== I79_003875 (60S ribosomal protein L27) in Cricetulus griseus [G3H151] ==

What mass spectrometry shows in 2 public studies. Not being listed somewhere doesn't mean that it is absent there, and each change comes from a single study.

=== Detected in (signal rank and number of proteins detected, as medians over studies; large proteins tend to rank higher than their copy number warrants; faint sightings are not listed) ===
- CHO-K1 cells	rank 730 of 5000 (2 studies, 610 to 860)
- CHO-K1GS cells	rank 960 of 4700 (1 study)

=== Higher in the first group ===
- ArtB subunit (7.25 µg/ml, 4 h) vs buffer, in Chinese hamster ovary CHO-K1 cells: 2-fold (n=4)